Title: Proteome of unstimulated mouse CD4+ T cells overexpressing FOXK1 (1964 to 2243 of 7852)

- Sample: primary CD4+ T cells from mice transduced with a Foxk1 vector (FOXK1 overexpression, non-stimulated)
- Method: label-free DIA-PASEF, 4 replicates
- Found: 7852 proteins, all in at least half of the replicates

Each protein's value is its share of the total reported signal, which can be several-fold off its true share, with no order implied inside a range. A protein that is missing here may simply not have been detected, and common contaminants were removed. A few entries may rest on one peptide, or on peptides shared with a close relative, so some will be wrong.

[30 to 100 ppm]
gene	protein_name
Aak1	AP2-associated protein kinase 1
Acad9	Complex I assembly factor ACAD9, mitochondrial
Aco1	Cytoplasmic aconitate hydratase
Acot13	Acyl-coenzyme A thioesterase 13
Ago2	Protein argonaute-2
Ak6	Adenylate kinase isoenzyme 6
Akr1c13	Aldo-keto reductase family 1 member C13
Akt2	RAC-beta serine/threonine-protein kinase
Alg5	Dolichyl-phosphate beta-glucosyltransferase
Ap1g2	AP-1 complex subunit gamma-like 2
Ap2a2	AP-2 complex subunit alpha-2
Arfip1	Arfaptin-1
Arhgap30	Rho GTPase activating protein 30
Arid1a	AT-rich interactive domain-containing protein 1A
Arl6ip4	ADP-ribosylation factor-like protein 6-interacting protein 4
Arpc1a	Actin-related protein 2/3 complex subunit 1A
Ash2l	Set1/Ash2 histone methyltransferase complex subunit ASH2
Atg16l1	Autophagy-related protein 16-1
Atp6v0d1	V-type proton ATPase subunit d 1
Atrx	Transcriptional regulator ATRX
Atxn10	Ataxin-10
B4galt1	Beta-1,4-galactosyltransferase 1
Babam1	BRISC and BRCA1-A complex member 1
Bcap29	B-cell receptor-associated protein 29
Bccip	BRCA2 and CDKN1A-interacting protein
Bcl2l13	Bcl-2-like protein 13
Bcl7c	B-cell CLL/lymphoma 7 protein family member C
Bola1	BolA-like protein 1
Brix1	Ribosome biogenesis protein BRX1 homolog
Bysl	Bystin
Casp6	Caspase-6
Ccdc9	Coiled-coil domain-containing protein 9
Ccs	Copper chaperone for superoxide dismutase
Cdc16	Cell division cycle protein 16 homolog
Cdc40	Pre-mRNA-processing factor 17
Cdca3	Cell division cycle-associated protein 3
Cdk6	Cyclin-dependent kinase 6
Cdk7	Cyclin-dependent kinase 7
Cdkn1b	Cyclin-dependent kinase inhibitor 1B
Cenpa	Histone H3-like centromeric protein A
Cep350	Centrosome-associated protein 350
Cers2	Ceramide synthase 2
Cfap20	Cilia- and flagella-associated protein 20
Chd1l	Chromodomain-helicase-DNA-binding protein 1-like
Cks2	Cyclin-dependent kinases regulatory subunit 2
Clip1	CAP-GLY domain containing linker protein 1
Clp1	Polyribonucleotide 5'-hydroxyl-kinase Clp1
Cmtr1	Cap-specific mRNA (nucleoside-2'-O-)-methyltransferase 1
Comt	Catechol O-methyltransferase
Cpsf1	Cleavage and polyadenylation specificity factor subunit 1
Cpsf3	Cleavage and polyadenylation specificity factor subunit 3
Cpsf7	Cleavage and polyadenylation specificity factor subunit 7
Cstf2t	Cleavage stimulation factor subunit 2 tau variant
Cul1	Cullin-1
Cyld	Ubiquitin carboxyl-terminal hydrolase CYLD
Dapl1	Death-associated protein-like 1
Dctn1	Dynactin subunit 1
Ddx47	Probable ATP-dependent RNA helicase DDX47
Dnmt3a	DNA (cytosine-5)-methyltransferase 3A
Dock10	Dedicator of cytokinesis protein 10
Dpm1	Dolichol-phosphate mannosyltransferase subunit 1
Dstn	Destrin
Dync1i2	Cytoplasmic dynein 1 intermediate chain 2
Eif1ad13	Eukaryotic translation initiation factor 4C
Eml2	Echinoderm microtubule-associated protein-like 2
Epb41l2	Epb4.1l2 protein
Etfdh	Electron transfer flavoprotein-ubiquinone oxidoreductase, mitochondrial
Exosc10	Exosome complex component 10
Exosc7	Exosome complex exonuclease RRP42
Exosc8	Exosome complex component RRP43
Fam98a	Protein FAM98A
Fdxr	NADPH:adrenodoxin oxidoreductase, mitochondrial
Gabarap	Gamma-aminobutyric acid receptor associated protein
Gabpa	GA-binding protein alpha chain
Gadd45gip1	Large ribosomal subunit protein mL64
Gapdhs	Glyceraldehyde-3-phosphate dehydrogenase, testis-specific
Get3	ATPase GET3
Gfm1	Elongation factor G, mitochondrial
Ghitm	Growth hormone-inducible transmembrane protein
Gimap8	GTPase IMAP family member 8
Gimap9	GTPase IMAP family member 9
Gins1	DNA replication complex GINS protein PSF1
Gins3	DNA replication complex GINS protein PSF3
Gltp	Glycolipid transfer protein
Gmds	GDP-mannose 4,6 dehydratase
Gmppb	Mannose-1-phosphate guanylyltransferase catalytic subunit beta
Gmpr2	GMP reductase 2
Gtf2b	Transcription initiation factor IIB
Gusb	Beta-glucuronidase
Gyg1	Glycogenin-1
Hccs	Holocytochrome c-type synthase
Hmmr	Hyaluronan mediated motility receptor
Hypk	Huntingtin-interacting protein K
Igbp1	Immunoglobulin-binding protein 1
Impdh1	Inosine-5'-monophosphate dehydrogenase 1
Ipo4	Importin-4
Ipo9	Importin-9
Isg15	Ubiquitin-like protein ISG15
Itgb7	Integrin beta-7
Itih3	Inter-alpha-trypsin inhibitor heavy chain H3
Ivd	Isovaleryl-CoA dehydrogenase, mitochondrial
Kgd4	Alpha-ketoglutarate dehydrogenase component 4
Kif15	Kinesin-like protein KIF15
Klf13	Krueppel-like factor 13
Kmt2d	Histone-lysine N-methyltransferase 2D
Krr1	KRR1 small subunit processome component homolog
Lamp2	Lysosome-associated membrane glycoprotein 2
Lars2	Probable leucine--tRNA ligase, mitochondrial
Lrrc40	Leucine-rich repeat-containing protein 40
Lsm3	U6 snRNA-associated Sm-like protein LSm3
Magt1	Dolichyl-diphosphooligosaccharide--protein glycosyltransferase subunit MAGT1
Man2b1	Lysosomal alpha-mannosidase
Manba	Beta-mannosidase
Map1s	Microtubule-associated protein 1S
Map2k4	Dual specificity mitogen-activated protein kinase kinase 4
Map7d1	MAP7 domain-containing protein 1
Mapkapk2	MAP kinase-activated protein kinase 2
Marcks	Myristoylated alanine-rich C-kinase substrate
Mbd3	Methyl-CpG-binding domain protein 3
Mcm3ap	Germinal-center associated nuclear protein
Metap1	Methionine aminopeptidase 1
Mical1	[F-actin]-monooxygenase MICAL1
Mob4	MOB-like protein phocein
Mpst	3-mercaptopyruvate sulfurtransferase
Mrpl18	Large ribosomal subunit protein uL18m
Mrpl19	Large ribosomal subunit protein bL19m
Mrpl23	Large ribosomal subunit protein uL23m
Mrpl37	Large ribosomal subunit protein mL37
Mrpl46	Large ribosomal subunit protein mL46
Mrpl9	Large ribosomal subunit protein bL9m
Mrps11	Small ribosomal subunit protein uS11m
Mrps25	Small ribosomal subunit protein mS25
Mrps26	Small ribosomal subunit protein mS26
Mrps7	Small ribosomal subunit protein uS7m
Msmo1	Methylsterol monooxygenase 1
Mthfd2	Bifunctional methylenetetrahydrofolate dehydrogenase/cyclohydrolase, mitochondrial
Mtnd1	NADH-ubiquinone oxidoreductase chain 1
Mtx1	Metaxin-1
Myo1f	Myosin IF
Nab2	NGFI-A-binding protein 2
Naglu	Alpha-N-acetylglucosaminidase
Ncapd3	Condensin-2 complex subunit D3
Ncbp3	Nuclear cap-binding protein subunit 3
Ncoa3	Nuclear receptor coactivator
Ncoa5	Nuclear receptor coactivator 5
Ndufb4	NADH dehydrogenase [ubiquinone] 1 beta subcomplex subunit 4
Ndufc2	NADH dehydrogenase [ubiquinone] 1 subunit C2
Nek7	Serine/threonine-protein kinase Nek7
Nelfb	Negative elongation factor B
Nfkb2	Nuclear factor NF-kappa-B p100 subunit
Nfu1	NFU1 iron-sulfur cluster scaffold homolog, mitochondrial
Nif3l1	NIF3-like protein 1
Nipsnap3b	Protein NipSnap homolog 3B
Nob1	RNA-binding protein NOB1
Nomo1	BOS complex subunit NOMO1
Nop10	H/ACA ribonucleoprotein complex subunit 3
Nop14	Nucleolar protein 14
Npepl1	Probable aminopeptidase NPEPL1
Nrdc	Nardilysin
Nudcd1	NudC domain-containing protein 1
Nudt3	Diphosphoinositol polyphosphate phosphohydrolase 1
Nup160	Nuclear pore complex protein Nup160
Nup58	Nucleoporin p58/p45
Nvl	Nuclear valosin-containing protein-like
Ogt	UDP-N-acetylglucosamine--peptide N-acetylglucosaminyltransferase 110 kDa subunit
Ostc	Oligosaccharyltransferase complex subunit OSTC
Ovca2	Esterase OVCA2
Pck2	Phosphoenolpyruvate carboxykinase [GTP], mitochondrial
Pdcl3	Phosducin-like protein 3
Pds5b	PDS5 cohesin associated factor B
Pepd	Xaa-Pro dipeptidase
Pigs	GPI-anchor transamidase component PIGS
Pin1	Peptidyl-prolyl cis-trans isomerase NIMA-interacting 1
Pkn1	Serine/threonine-protein kinase N1
Plaat3	Phospholipase A and acyltransferase 3
Pld3	5'-3' exonuclease PLD3
Plekha2	Pleckstrin homology domain-containing family A member 2
Pmvk	Phosphomevalonate kinase
Pno1	RNA-binding protein PNO1
Pold2	DNA polymerase delta subunit 2
Pold3	DNA polymerase delta subunit 3
Ppie	Peptidyl-prolyl cis-trans isomerase E
Ppig	Peptidyl-prolyl cis-trans isomerase G
Ppm1b	protein-serine/threonine phosphatase
Ppp1cb	Serine/threonine-protein phosphatase PP1-beta catalytic subunit
Ppp2cb	Serine/threonine-protein phosphatase 2A catalytic subunit beta isoform
Ppp2r5a	Serine/threonine-protein phosphatase 2A 56 kDa regulatory subunit alpha isoform
Ppp2r5e	Serine/threonine-protein phosphatase 2A 56 kDa regulatory subunit epsilon isoform
Ppp6r3	Serine/threonine-protein phosphatase 6 regulatory subunit 3
Prim1	DNA primase small subunit
Prim2	DNA primase large subunit
Prkaa1	5'-AMP-activated protein kinase catalytic subunit alpha-1
Ptgr3	Prostaglandin reductase-3
Ptpn11	Tyrosine-protein phosphatase non-receptor type 11
Pum2	Pumilio RNA-binding family member 2
Pum3	Pumilio homolog 3
Pwp2	Periodic tryptophan protein 2 homolog
Racgap1	Rac GTPase-activating protein 1
Rad21	Double-strand-break repair protein rad21 homolog
Rad23a	UV excision repair protein RAD23 homolog A
Rad50	RAD50 double strand break repair protein
Ramac	RNA guanine-N7 methyltransferase activating subunit
Rbm15	RNA-binding protein 15
Rbm42	RNA-binding protein 42
Rbm4b	RNA-binding protein 4B
Rbm7	RNA-binding protein 7
Rcor1	REST corepressor 1
Rgs3	Regulator of G-protein signaling 3
Ripor2	Rho family-interacting cell polarization regulator 2
Rnf113a2	Ring finger protein 113A2
Rpa3	Replication protein A 14 kDa subunit
Rraga	Ras-related GTP-binding protein A
Rrp1b	Ribosomal RNA processing protein 1 homolog B
Rtf1	RNA polymerase-associated protein RTF1 homolog
Rwdd1	RWD domain-containing protein 1
Scaf8	SR-related and CTD-associated factor 8
Sdr39u1	Epimerase family protein SDR39U1
Sec63	Translocation protein SEC63 homolog
Selenof	Selenoprotein F
Serpinb9b	R86
Serpinf1	Pigment epithelium-derived factor
Sf3b5	Splicing factor 3B subunit 5
Sgo2a	Shugoshin 2A
Sh2d3c	SH2 domain-containing protein 3C
Sh3gl1	Endophilin-A2
Sipa1	Signal-induced proliferation associated gene 1
Slc25a17	Peroxisomal membrane protein PMP34
Slc25a20	Mitochondrial carnitine/acylcarnitine carrier protein
Slc29a1	Equilibrative nucleoside transporter 1
Slc35b2	Adenosine 3'-phospho 5'-phosphosulfate transporter 1
Sms	Spermine synthase
Snrnp27	U4/U6.U5 small nuclear ribonucleoprotein 27 kDa protein
Sntb2	Beta-2-syntrophin
Snupn	Snurportin-1
Snx1	Sorting nexin-1
Snx6	Sorting nexin-6
Spr	Sepiapterin reductase
Srpk2	SRSF protein kinase 2
Stxbp2	Syntaxin-binding protein 2
Supt6h	Transcription elongation factor SPT6
Sympk	Symplekin
Tacc3	Transforming acidic coiled-coil-containing protein 3
Taf12	Transcription initiation factor TFIID subunit 12
Tf	Serotransferrin
Tfam	Transcription factor A, mitochondrial
Them6	Protein THEM6
Timm10	Mitochondrial import inner membrane translocase subunit Tim10
Tm9sf3	Transmembrane 9 superfamily member 3
Tmem214	Transmembrane protein 214
Tnpo3	Transportin-3
Tor1a	Torsin-1A
Tpx2	Targeting protein for Xklp2
Trmt2a	tRNA (uracil-5-)-methyltransferase homolog A
Tsfm	Elongation factor Ts, mitochondrial
Txlna	Alpha-taxilin
Txndc12	Thioredoxin domain-containing protein 12
Txndc5	Thioredoxin domain-containing protein 5
Uba3	NEDD8-activating enzyme E1 catalytic subunit
Uba6	Ubiquitin-like modifier-activating enzyme 6
Ubash3a	Ubiquitin-associated and SH3 domain-containing protein A
Ube2s	Ubiquitin-conjugating enzyme E2 S
Ube2z	Ubiquitin-conjugating enzyme E2 Z
Ubqln2	Ubiquilin-2
Ufm1	Ubiquitin-fold modifier 1
Ugdh	UDP-glucose 6-dehydrogenase
Uqcrq	Cytochrome b-c1 complex subunit 8
Utp15	U3 small nucleolar RNA-associated protein 15 homolog
Vapb	Vesicle-associated membrane protein-associated protein B
Vma22	Vacuolar ATPase assembly protein VMA22
Wdhd1	WD repeat and HMG-box DNA-binding protein 1
Wdr3	WD repeat-containing protein 3
Wdr46	WD repeat-containing protein 46
Wnk1	Serine/threonine-protein kinase WNK1
Xab2	Pre-mRNA-splicing factor SYF1
Xpot	Exportin-T
Yipf5	Protein YIPF5
Yme1l1	ATP-dependent zinc metalloprotease YME1L1
Zc3h18	Zinc finger CCCH domain-containing protein 18
Zcchc8	Zinc finger CCHC domain-containing protein 8
Znf512	Zinc finger protein 512